gntP – Gluconate permease in Staphylococcus aureus

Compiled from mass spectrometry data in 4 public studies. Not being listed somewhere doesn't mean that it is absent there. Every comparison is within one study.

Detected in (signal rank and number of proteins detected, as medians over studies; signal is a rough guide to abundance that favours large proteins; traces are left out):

- cultured cells [no. 980 of 1600 (2 studies, 720 to 1200)]

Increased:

- cells of Staphylococcus aureus USA300 LAC grown in TSB; 6 h vs 3 h of growth: 2.5× (n=4)
- cells of Staphylococcus aureus USA300 LAC grown in TSB; 16 h vs 3 h of growth: 1.7× (n=4)

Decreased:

- S. aureus Newman cultured in TSB; crizotinib (0.5x MIC, 1 h) vs untreated: 2.4× (n=3)
- Staphylococcus aureus USA300 Lac (JE2) cells; 6 µM L15 (5 h) vs DMSO: 1.6× (n=4)
- Staphylococcus aureus USA300 JE2 cultures in BHI broth; cefazolin (16 µg/mL) vs untreated: 2× (n=3)